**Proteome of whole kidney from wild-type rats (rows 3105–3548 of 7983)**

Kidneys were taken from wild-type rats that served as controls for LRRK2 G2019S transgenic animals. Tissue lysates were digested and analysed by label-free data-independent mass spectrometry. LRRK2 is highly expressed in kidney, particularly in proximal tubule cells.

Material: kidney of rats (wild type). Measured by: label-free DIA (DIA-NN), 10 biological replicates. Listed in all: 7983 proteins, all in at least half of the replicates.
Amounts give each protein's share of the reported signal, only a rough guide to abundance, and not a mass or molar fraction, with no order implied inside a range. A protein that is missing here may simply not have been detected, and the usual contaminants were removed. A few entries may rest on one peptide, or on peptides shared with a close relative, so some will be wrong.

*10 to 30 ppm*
- A0A0G2K7P6
- Abcf2
- Abcg3l1
- Abhd1
- Abraxas2
- Adap2
- Adipoq
- Adprh
- Aebp1
- Aftph
- Agl
- Ago1
- Ago2
- Akr1c9
- Aldh1a2
- Ap1m2
- Apip
- Arfgap1
- Arfgap3
- Arhgef16
- Arhgef7
- Arid1a
- Arih1
- Arl1
- Arrb1
- Atl2
- Atp12a
- Atpaf1
- Bacc1
- Bag1
- Bank1
- Bcas2
- Bcl2l1
- Bcl7c
- Bles03
- Bloc1s2
- Bok
- Brap
- Bst2
- C19h1orf198
- C1galt1
- C1h19orf12
- Camk1
- Carmil1
- Casr
- Cdc5l
- Cdh13
- Cdh5
- Cdk11b
- Cdk18
- Cdk5rap3
- Cds2
- Ceacam1
- Cers6
- Cetn2
- Cfdp1
- Cherp
- Chkb
- Chmp1b2
- Chrac1
- Ciapin1
- Clcnkb
- Clns1a
- Cmas
- Cmpk2
- Cnnm2
- Cnpy4
- Coch
- Col6a6
- Commd3
- Commd5
- Coq4
- Cox20
- Crls1
- Csk
- Csnk1a1
- Csnk1g3
- Cstf2t
- Ctbp1
- Ctbs
- Ctdp1
- Ctss
- Ctsz
- Cul5
- Custos
- Cwf19l1
- Cyp2s1
- D4A3L8
- Daam1
- Dctn6
- Dcun1d2
- Ddrgk1
- Ddx21
- Derl1
- Dffa
- Dhrs11
- Dmac2
- Dmac2l
- Dnaja4
- Dnajb1
- Dnase2
- Dpyd
- Dsg2
- Dtd2
- Eif2b1
- Eif2s3y
- Eif4ebp2
- Eipr1
- Elmo3
- Emc3
- Emc4
- Endod1
- Epm2aip1
- Erbin
- Esyt1
- Etfrf1
- Etl4
- Exoc6
- Exoc6b
- Fadd
- Fam107b
- Fam50b
- Fbxo22
- Fcgrt
- Fdps
- Fgf1
- Fkbp15
- Fmnl3
- Fn3k
- Fnta
- Ftcd
- Fxr1
- Fxr2
- Gadd45gip1
- Gak
- Gar1
- Gas2
- Gatc
- Gfpt1
- Gfus
- Git1
- Git2
- Gmip
- Golga4
- Gopc
- Gpkow
- Gsk3b
- Gstm7
- Gtf2i
- Gtf3c2
- Gucy1b1
- Hbe1
- Hdgfl2
- Hip1
- Hook1
- Hopx
- Hsd17b11
- Hypk
- Icam1
- Idi1
- Ifi47
- Ighm
- Impdh2
- Inpp5a
- Ipo9
- Irf2bpl
- Itgav
- Itgb2
- Itih1
- Itih3
- Itm2b
- Itsn1
- Jam3
- Kdelr1
- Kidins220
- Kif21a
- Kif27
- Lama4
- Larp1
- Larp4b
- Lbr
- Lias
- Limch1
- LOC108352003
- LOC501233
- Lrrc19
- Lrrc57
- Lrrc7
- Lrrc8d
- Lrrfip2
- Lsm12
- Man1a1
- Map2
- Map3k5
- Mapk14
- Mapkapk5
- Mapre3
- Mcam
- Mcfd2
- Mcrip1
- Mcu
- Med24
- Metap1
- Mfap3l
- Mff
- Mgmt
- Mia3
- Mlf2
- Mob4
- Mov10
- Mrpl1
- Mrpl11
- Mrpl13
- Mrpl21
- Mrpl22
- Mrpl27
- Mrpl28
- Mrpl42
- Mrpl44
- Mrpl48
- Mrpl50
- Mrps30
- Mrrf
- Mt-nd4
- Mtfr1l
- Mtmr2
- Mtmr7
- Mtor
- Mtres1
- Myo1e
- Naa25
- Nasp
- Nbeal1
- Ncoa7
- Ndst1
- Ndufaf1
- Ndufaf6
- Nectin2
- Ngly1
- Nherf4
- Niban1
- Nisch
- Nme4
- Nqo1
- Nsun4
- Nt5c3b
- Nudcd2
- Nudt12
- Nudt16
- Nudt16l1
- Nudt9
- Nup155
- Nup214
- Nup62
- Odr4
- Oga
- Ogfod2
- Ogfr
- Optn
- Osgep
- P4ha1
- Pacsin3
- Paip1
- Pard3b
- Parl
- Parp1
- Pars2
- Pcmtd1
- Pcna
- Pcnp
- Pcnt
- Pcyox1l
- Pdcd4
- Pde12
- Pdlim4
- Pdp1
- Pdpr
- Pds5a
- Pex14
- Pex5
- Pex6
- Phldb2
- Pi4k2a
- Pigbos1
- Pign
- Pik3r1
- Pik3r4
- Pkn1
- Pkp2
- Plpp3
- Plppr4
- Pml
- Pnkd
- Pnpla7
- Pnpla8
- Polr2a
- Pop7
- Ppih
- Ppm1g
- Ppm1h
- Ppp1r9b
- Ppp2r5a
- Ppp2r5e
- Ppp3r1
- Ppt1
- Prkaa1
- Prpf31
- Prpf38b
- Prpf6
- Prpsap1
- Prrc1
- Prune1
- Psen1
- Psip1
- Psmb10
- Ptdss2
- Pth1r
- Ptp4a1
- Ptrh2
- Pyurf
- Q5M951 (UPF0688 protein C1orf174 homolog)
- Rab17
- Rab8b
- Ranbp3
- Rap2b
- Rbm27
- Rbm4
- Rcsd1
- Rdh11
- Rdh14
- Reep6
- Rela
- Rexo2
- Ric8a
- Rmnd1
- Rnf114
- Rnf123
- Rnf181
- Rnf185
- Rock2
- Rpia
- Rpl22l1
- Rprd1b
- Rrm2b
- Rwdd1
- Rxra
- S100a9
- Scoc
- Scrib
- Sdf2
- Sdhaf2
- Sds
- Sec61b
- Selenop
- Serf1
- Sgpl1
- Sgpp1
- Slc12a7
- Slc13a2
- Slc19a3
- Slc25a16
- Slc25a24
- Slc25a35
- Slc30a1
- Slc30a9
- Slc39a6
- Slc44a2
- Slc5a11
- Slc5a9
- Slc67a1
- Smad5
- Smarcc2
- Smarcd2
- Snrpd1
- Snw1
- Son
- Specc1l
- Spink1l
- Spp2
- Sra1
- Srgap2
- Srp19
- Srp72
- Srprb
- Srsf10
- Srsf5
- Stk38
- Strn
- Stx6
- Supt5h
- Sympk
- Synj1
- Tapt1
- Tatdn1
- Tbrg4
- Tcaim
- Tgfb1i1
- Thbd
- Thbs1
- Timm22
- Tmed1
- Tmem223
- Tmem245
- Trabd
- Trim3
- Trim46
- Trip12
- Trmt10c
- Tubg1
- Tubgcp2
- Tusc2
- Twf2
- Uba5
- Ube2g1
- Ube2g2
- Ubr4
- Ubxn4
- Uckl1
- Ufd1
- Unc45a
- Upp1
- Uqcr11
- Usp24
- Vamp2
- Vamp5
- Vcam1
- Vcan
- Vkorc1
- Vmac
- Vps11
- Vps35l
- Vps53
- Wac
- Wbp2
- Wdr77
- Wdr91
- Wipf2
- Wwc2
- Xpo4
- Xrn2
- Yap1
- Zfp37
- Zfyve16
- Zyg11b